== Xenopus tropicalis canx – Calnexin ==

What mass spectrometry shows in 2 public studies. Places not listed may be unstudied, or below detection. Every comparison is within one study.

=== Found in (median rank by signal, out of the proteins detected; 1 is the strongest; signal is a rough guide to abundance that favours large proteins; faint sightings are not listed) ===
toe tip  #460 of 2300 (1 study)
back skin  #480 of 2100 (1 study)
embryo  #470 of 1900 (1 study)
toe tip with claw  #690 of 2100 (1 study)